Proteome of human RBE intrahepatic cholangiocarcinoma cells treated with DMSO vehicle (1 to 268 of 5914)

RBE is a cell line derived from human intrahepatic cholangiocarcinoma, a cancer of the bile duct epithelium. The study uses it as a line that produces high levels of the oncometabolite D-2-hydroxyglutarate. Here the cells received only the DMSO vehicle and served as the control for treatment with AG120 (ivosidenib), an inhibitor of mutant IDH1. Whole-cell lysates were measured by label-free mass spectrometry.

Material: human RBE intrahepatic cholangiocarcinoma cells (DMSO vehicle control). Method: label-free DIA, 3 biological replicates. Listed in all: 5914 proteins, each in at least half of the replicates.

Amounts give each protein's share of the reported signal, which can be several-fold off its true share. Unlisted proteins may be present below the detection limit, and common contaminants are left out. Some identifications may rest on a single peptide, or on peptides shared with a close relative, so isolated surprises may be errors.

1. GAPDH – Glyceraldehyde-3-phosphate dehydrogenase [1.7%]
2. ACTG1 – Actin, cytoplasmic 2 [1.4%]
3. H2BC11 – Histone H2B type 1-J [1.2%]
4. HSPA8 – Heat shock cognate 71 kDa protein [0.93%]
5. PKM – Pyruvate kinase PKM [0.78%]
6. TUBB4B – Tubulin beta-4B chain [0.75%]
7. TUBA1A – Tubulin alpha-1A chain [0.74%]
8. PRDX1 – Peroxiredoxin-1 [0.59%]
9. ENO1 – Alpha-enolase [0.55%]
10. H4C1 – Histone H4 [0.54%]
11. VIM – Vimentin [0.54%]
12. HSP90AA1 – Heat shock protein HSP 90-alpha [0.51%]
13. KRT7 – Keratin, type II cytoskeletal 7 [0.51%]
14. HNRNPC – Heterogeneous nuclear ribonucleoproteins C1/C2 [0.5%]
15. ACTBL2 – Beta-actin-like protein 2 [0.47%]
16. ANXA2 – Annexin [0.47%]
17. TKT – Transketolase [0.43%]
18. HSPB1 – Heat shock protein beta-1 [0.43%]
19. HSPE1 – 10 kDa heat shock protein, mitochondrial [0.41%]
20. TMSB10 – Thymosin beta-10 [0.41%]
21. HSP90B1 – Endoplasmin [0.4%]
22. MDH2 – Malate dehydrogenase, mitochondrial [0.37%]
23. H1-3 – Histone H1.3 [0.36%]
24. ACTB – Actin, cytoplasmic 1 [0.35%]
25. ACTN1 – Alpha-actinin-1 [0.35%]
26. PPIA – Peptidyl-prolyl cis-trans isomerase A [0.33%]
27. HSP90AB1 – Heat shock protein HSP 90-beta [0.33%]
28. CLIC1 – Chloride intracellular channel protein 1 [0.33%]
29. MIF – Macrophage migration inhibitory factor [0.32%]
30. CFL1 – Cofilin-1 [0.31%]
31. RPL30 – Large ribosomal subunit protein eL30 [0.3%]
32. EIF4A1 – Eukaryotic initiation factor 4A-I [0.29%]
33. ATP5F1B – ATP synthase F(1) complex subunit beta, mitochondrial [0.29%]
34. RPL11 – Large ribosomal subunit protein uL5 [0.29%]
35. FLNA – Filamin-A [0.28%]
36. EEF1A1 – Elongation factor 1-alpha 1 [0.28%]
37. PAICS – Bifunctional phosphoribosylaminoimidazole carboxylase/phosphoribosylaminoimidazole succinocarboxamide synthetase [0.28%]
38. TPM3 – Tropomyosin alpha-3 chain [0.27%]
39. PCBP2 – Poly(rC)-binding protein 2 [0.27%]
40. ERP29 – Endoplasmic reticulum resident protein 29 [0.27%]
41. PCBP1 – Poly(rC)-binding protein 1 [0.27%]
42. SCP2 – Sterol carrier protein 2 [0.27%]
43. HSPA9 – Stress-70 protein, mitochondrial [0.26%]
44. RPSA – Small ribosomal subunit protein uS2 [0.26%]
45. HSPD1 – 60 kDa heat shock protein, mitochondrial [0.26%]
46. CCT3 – T-complex protein 1 subunit gamma [0.25%]
47. FLNB – Filamin-B [0.25%]
48. HNRNPH1 – Heterogeneous nuclear ribonucleoprotein H [0.25%]
49. RPS18 – Small ribosomal subunit protein uS13 [0.25%]
50. H3-5 – Histone H3.3C [0.24%]
51. RPL6 – Large ribosomal subunit protein eL6 [0.24%]
52. H2AC6 – Histone H2A type 1-C [0.24%]
53. PLEC – Plectin [0.23%]
54. CLTC – Clathrin heavy chain 1 [0.23%]
55. HSPH1 – Heat shock protein 105 kDa [0.22%]
56. ACTA1 – Actin, alpha skeletal muscle [0.22%]
57. KRT19 – Keratin, type I cytoskeletal 19 [0.22%]
58. KRT18 – Keratin, type I cytoskeletal 18 [0.22%]
59. TUBB4A – Tubulin beta-4A chain [0.21%]
60. RPL4 – Large ribosomal subunit protein uL4 [0.21%]
61. PHB2 – Prohibitin-2 [0.21%]
62. HSPA1A/HSPA1B – Heat shock 70 kDa protein 1A [0.21%]
63. F11R – Junctional adhesion molecule A [0.21%]
64. H3C15 – Histone H3.2 [0.21%]
65. RPS7 – Small ribosomal subunit protein eS7 [0.21%]
66. ALDOA – Fructose-bisphosphate aldolase A [0.2%]
67. RPL27A – Large ribosomal subunit protein uL15 [0.2%]
68. PDIA3 – Protein disulfide-isomerase A3 [0.2%]
69. ANXA1 – Annexin A1 [0.2%]
70. PFN1 – Profilin-1 [0.2%]
71. HNRNPU – Heterogeneous nuclear ribonucleoprotein U [0.19%]
72. VDAC1 – Non-selective voltage-gated ion channel VDAC1 [0.19%]
73. HSPA5 – Endoplasmic reticulum chaperone BiP [0.19%]
74. TPM4 – Tropomyosin alpha-4 chain [0.19%]
75. ATP5F1A – ATP synthase F(1) complex subunit alpha, mitochondrial [0.19%]
76. EEF2 – Elongation factor 2 [0.19%]
77. PRDX4 – Peroxiredoxin-4 [0.18%]
78. VDAC2 – Non-selective voltage-gated ion channel VDAC2 [0.18%]
79. PABPC1 – Polyadenylate-binding protein 1 [0.18%]
80. SERPINH1 – Serpin H1 [0.18%]
81. RPS16 – Small ribosomal subunit protein uS9 [0.18%]
82. TUBB8 – Tubulin beta-8 chain [0.18%]
83. LMNA – Prelamin-A/C [0.18%]
84. KPNB1 – Importin subunit beta-1 [0.18%]
85. RPS12 – Small ribosomal subunit protein eS12 [0.17%]
86. TRIM28 – Transcription intermediary factor 1-beta [0.17%]
87. HNRNPM – Heterogeneous nuclear ribonucleoprotein M [0.17%]
88. RPS23 – Small ribosomal subunit protein uS12 [0.17%]
89. MDH1 – Malate dehydrogenase, cytoplasmic [0.16%]
90. PGK1 – Phosphoglycerate kinase 1 [0.16%]
91. PTMA – Prothymosin alpha [0.16%]
92. RPS9 – Small ribosomal subunit protein uS4 [0.16%]
93. TFRC – Transferrin receptor protein 1 [0.15%]
94. THEM6 – Protein THEM6 [0.15%]
95. RPLP0 – Large ribosomal subunit protein uL10 [0.15%]
96. CCT8 – T-complex protein 1 subunit theta [0.15%]
97. KRT8 – Keratin, type II cytoskeletal 8 [0.15%]
98. CTSD – Cathepsin D [0.15%]
99. PDIA6 – Protein disulfide-isomerase A6 [0.15%]
100. RPL23 – Large ribosomal subunit protein uL14 [0.15%]
101. FAU – Ubiquitin-like FUBI-ribosomal protein eS30 fusion protein [0.15%]
102. PRDX3 – Thioredoxin-dependent peroxide reductase, mitochondrial [0.14%]
103. SLC25A5 – ADP/ATP translocase 2 [0.14%]
104. MYL12B/MYL12A – Myosin regulatory light chain 12B [0.14%]
105. POTEE – POTE ankyrin domain family member E [0.14%]
106. RPL7A – Large ribosomal subunit protein eL8 [0.14%]
107. PGAM1 – Phosphoglycerate mutase 1 [0.14%]
108. RPL12 – Large ribosomal subunit protein uL11 [0.14%]
109. RPS3 – Small ribosomal subunit protein uS3 [0.14%]
110. TMEM269 – Transmembrane protein 269 [0.14%]
111. HNRNPK – Heterogeneous nuclear ribonucleoprotein K [0.13%]
112. RPL13 – Large ribosomal subunit protein eL13 [0.13%]
113. RPL28 – Large ribosomal subunit protein eL28 [0.13%]
114. YWHAZ – 14-3-3 protein zeta/delta [0.12%]
115. LDHA – L-lactate dehydrogenase A chain [0.12%]
116. NDFIP1 – NEDD4 family-interacting protein 1 [0.12%]
117. PRDX5 – Peroxiredoxin-5, mitochondrial [0.12%]
118. WDR1 – WD repeat-containing protein 1 [0.12%]
119. NPM1 – Nucleophosmin [0.12%]
120. PHB1 – Prohibitin 1 [0.12%]
121. NCL – Nucleolin [0.12%]
122. CCT2 – T-complex protein 1 subunit beta [0.12%]
123. CORO1C – Coronin-1C [0.12%]
124. MYH9 – Myosin-9 [0.12%]
125. NLN – Neurolysin, mitochondrial [0.12%]
126. HNRNPF – Heterogeneous nuclear ribonucleoprotein F [0.11%]
127. FASN – Fatty acid synthase [0.11%]
128. PRDX6 – Peroxiredoxin-6 [0.11%]
129. TAGLN2 – Transgelin-2 [0.11%]
130. RPS19 – Small ribosomal subunit protein eS19 [0.11%]
131. LDHAL6B – L-lactate dehydrogenase A-like 6B [0.11%]
132. DDX21 – Nucleolar RNA helicase 2 [0.11%]
133. NPM3 – Nucleoplasmin-3 [0.11%]
134. ITGB1 – Integrin beta-1 [0.11%]
135. MUS81 – Structure-specific endonuclease subunit MUS81 [0.11%]
136. NCEH1 – Neutral cholesterol ester hydrolase 1 [0.1%]
137. SYNCRIP – Heterogeneous nuclear ribonucleoprotein Q [0.1%]
138. CAP1 – Adenylyl cyclase-associated protein 1 [0.1%]
139. UBA1 – Ubiquitin-like modifier-activating enzyme 1 [0.1%]
140. SRSF3 – Serine/arginine-rich splicing factor 3 [0.1%]
141. TXNDC5 – Thioredoxin domain-containing protein 5 [0.1%]
142. RPN1 – Dolichyl-diphosphooligosaccharide--protein glycosyltransferase subunit 1 [0.1%]
143. ARHGDIA – Rho GDP-dissociation inhibitor 1 [0.1%]
144. OLA1 – Obg-like ATPase 1 [0.099%]
145. RPL21 – Large ribosomal subunit protein eL21 [0.099%]
146. EEF1B2 – Elongation factor 1-beta [0.098%]
147. NONO – Non-POU domain-containing octamer-binding protein [0.098%]
148. H1-5 – Histone H1.5 [0.098%]
149. PCNA – Proliferating cell nuclear antigen [0.098%]
150. KHSRP – Far upstream element-binding protein 2 [0.096%]
151. RPS5 – Small ribosomal subunit protein uS7 [0.095%]
152. PSMA2 – Proteasome subunit alpha type-2 [0.095%]
153. EEF1D – Elongation factor 1-delta [0.095%]
154. NOP2 – 28S rRNA (cytosine(4447)-C(5))-methyltransferase [0.094%]
155. GPI – Glucose-6-phosphate isomerase [0.093%]
156. EEF1G – Elongation factor 1-gamma [0.093%]
157. AHNAK2 – Protein AHNAK2 [0.093%]
158. PPIB – Peptidyl-prolyl cis-trans isomerase B [0.092%]
159. TUBA1C – Tubulin alpha-1C chain [0.091%]
160. DDOST – Dolichyl-diphosphooligosaccharide--protein glycosyltransferase 48 kDa subunit [0.091%]
161. RUVBL2 – RuvB-like 2 [0.091%]
162. IARS1 – Isoleucine--tRNA ligase, cytoplasmic [0.091%]
163. APRT – Adenine phosphoribosyltransferase [0.09%]
164. RPS25 – Small ribosomal subunit protein eS25 [0.09%]
165. HNRNPD – Heterogeneous nuclear ribonucleoprotein D0 [0.09%]
166. HDLBP – High density lipoprotein binding protein (Vigilin), isoform CRA_a [0.089%]
167. SNRPE – Small nuclear ribonucleoprotein E [0.089%]
168. ZYX – Zyxin [0.089%]
169. PPIAL4C – Peptidyl-prolyl cis-trans isomerase A-like 4C [0.088%]
170. RPLP2 – Large ribosomal subunit protein P2 [0.088%]
171. PSMD11 – 26S proteasome non-ATPase regulatory subunit 11 [0.087%]
172. GANAB – Neutral alpha-glucosidase AB [0.087%]
173. TUBB6 – Tubulin beta-6 chain [0.086%]
174. PARP1 – Poly [ADP-ribose] polymerase 1 [0.086%]
175. ANXA5 – Annexin A5 [0.086%]
176. RPL3 – Large ribosomal subunit protein uL3 [0.085%]
177. P4HB – Protein disulfide-isomerase [0.084%]
178. HSP90AB3P – Putative heat shock protein HSP 90-beta-3 [0.083%]
179. H3C1 – Histone H3.1 [0.083%]
180. RPL24 – Large ribosomal subunit protein eL24 [0.083%]
181. XRCC5 – X-ray repair cross-complementing protein 5 [0.082%]
182. SF3B3 – Splicing factor 3B subunit 3 [0.081%]
183. HNRNPA2B1 – Heterogeneous nuclear ribonucleoproteins A2/B1 [0.081%]
184. VCL – Vinculin [0.081%]
185. LRPPRC – Leucine-rich PPR motif-containing protein, mitochondrial [0.08%]
186. PUF60 – 60 kDa poly(U)-binding-splicing factor [0.08%]
187. CS – Citrate synthase, mitochondrial [0.08%]
188. TMEM109 – Voltage-gated monoatomic cation channel TMEM109 [0.079%]
189. RPL35A – Large ribosomal subunit protein eL33 [0.079%]
190. ATP5MG – ATP synthase F(0) complex subunit g, mitochondrial [0.079%]
191. RNPEPL1 – Aminopeptidase RNPEPL1 [0.079%]
192. SAFB – Scaffold attachment factor B1 [0.078%]
193. SND1 – Staphylococcal nuclease domain-containing protein 1 [0.078%]
194. TUBB – Tubulin beta chain [0.078%]
195. UGDH – UDP-glucose 6-dehydrogenase [0.077%]
196. TMSB4X – Thymosin beta-4 [0.077%]
197. HNRNPDL – Heterogeneous nuclear ribonucleoprotein D-like [0.077%]
198. LASP1 – LIM and SH3 domain protein 1 [0.077%]
199. H2AC20 – Histone H2A type 2-C [0.077%]
200. POTEF – POTE ankyrin domain family member F [0.076%]
201. CUTA – Protein CutA [0.075%]
202. MAT2A – S-adenosylmethionine synthase isoform type-2 [0.075%]
203. FLNC – Filamin-C [0.075%]
204. ATIC – Bifunctional purine biosynthesis protein ATIC [0.075%]
205. COX5A – Cytochrome c oxidase subunit 5A, mitochondrial [0.075%]
206. TTC22 – Tetratricopeptide repeat protein 22 [0.074%]
207. PA2G4 – Proliferation-associated protein 2G4 [0.074%]
208. NAP1L1 – Nucleosome assembly protein 1-like 1 [0.074%]
209. COPZ1 – Coatomer subunit zeta-1 [0.073%]
210. NME1-NME2 – Nucleoside diphosphate kinase [0.073%]
211. CCT4 – T-complex protein 1 subunit delta [0.072%]
212. AK2 – Adenylate kinase 2, mitochondrial [0.072%]
213. RTN4 – Reticulon-4 [0.072%]
214. SRSF1 – Serine/arginine-rich splicing factor 1 [0.071%]
215. MVP – Major vault protein [0.071%]
216. TUBA8 – Tubulin alpha-8 chain [0.071%]
217. RPL5 – Large ribosomal subunit protein uL18 [0.071%]
218. FH – Fumarate hydratase, mitochondrial [0.07%]
219. RPL18A – Large ribosomal subunit protein eL20 [0.07%]
220. ATP5PD – ATP synthase peripheral stalk subunit d, mitochondrial [0.07%]
221. RPS8 – Small ribosomal subunit protein eS8 [0.069%]
222. HNRNPA1 – Heterogeneous nuclear ribonucleoprotein A1 [0.069%]
223. FARSA – Phenylalanine--tRNA ligase alpha subunit [0.069%]
224. TALDO1 – Transaldolase [0.068%]
225. RPS17 – Small ribosomal subunit protein eS17 [0.068%]
226. RPS2 – Small ribosomal subunit protein uS5 [0.068%]
227. HNRNPR – Heterogeneous nuclear ribonucleoprotein R [0.068%]
228. G6PD – Glucose-6-phosphate 1-dehydrogenase [0.068%]
229. TUBB2A – Tubulin beta-2A chain [0.068%]
230. MYL6 – Myosin light polypeptide 6 [0.068%]
231. CAPRIN1 – Caprin-1 [0.067%]
232. RPS4X – Small ribosomal subunit protein eS4, X isoform [0.067%]
233. CAPNS1 – Calpain small subunit 1 [0.067%]
234. PFDN1 – Prefoldin subunit 1 [0.066%]
235. RPL7 – Large ribosomal subunit protein uL30 [0.066%]
236. VARS1 – Valine--tRNA ligase [0.066%]
237. MACROH2A1 – Core histone macro-H2A.1 [0.066%]
238. RPS10 – Small ribosomal subunit protein eS10 [0.066%]
239. SHMT2 – Serine hydroxymethyltransferase, mitochondrial [0.066%]
240. TXN – Thioredoxin [0.065%]
241. RPL10 – Large ribosomal subunit protein uL16 [0.065%]
242. FUBP1 – Far upstream element-binding protein 1 [0.065%]
243. PFKP – ATP-dependent 6-phosphofructokinase, platelet type [0.065%]
244. TCP1 – T-complex protein 1 subunit alpha [0.065%]
245. DDX3X – RNA helicase [0.065%]
246. PRDX2 – Peroxiredoxin-2 [0.065%]
247. SNRPD1 – Small nuclear ribonucleoprotein Sm D1 [0.065%]
248. RPS21 – Small ribosomal subunit protein eS21 [0.064%]
249. TPI1 – Triosephosphate isomerase [0.064%]
250. VCP – Transitional endoplasmic reticulum ATPase [0.064%]
251. SFPQ – Splicing factor, proline- and glutamine-rich [0.064%]
252. TXNRD1 – Thioredoxin reductase 1, cytoplasmic [0.064%]
253. RPS11 – Small ribosomal subunit protein uS17 [0.063%]
254. EEF1A1P5 – Putative elongation factor 1-alpha-like 3 [0.062%]
255. GSR – Glutathione reductase, mitochondrial [0.062%]
256. PRPF19 – Pre-mRNA-processing factor 19 [0.062%]
257. LSM3 – U6 snRNA-associated Sm-like protein LSm3 [0.062%]
258. MAP4 – Microtubule-associated protein [0.061%]
259. S100A11 – Protein S100-A11 [0.061%]
260. SRM – Spermidine synthase [0.061%]
261. RPS14 – Small ribosomal subunit protein uS11 [0.061%]
262. TRMT112 – Multifunctional methyltransferase subunit TRM112-like protein [0.061%]
263. RPL38 – Large ribosomal subunit protein eL38 [0.06%]
264. DYNC1H1 – Cytoplasmic dynein 1 heavy chain 1 [0.06%]
265. ILF2 – Interleukin enhancer-binding factor 2 [0.06%]
266. GLUD1 – Glutamate dehydrogenase 1, mitochondrial [0.06%]
267. EIF3F – Eukaryotic translation initiation factor 3 subunit F [0.059%]
268. PTK2 – Focal adhesion kinase 1 [0.059%]

Glycolytic enzymes, cytoskeletal proteins and chaperones lead the list, and keratin 7, a marker of biliary epithelium, is among the most abundant proteins, together with vimentin. Beta-actin-like protein 2 likely comes from peptides shared with cytoplasmic actins.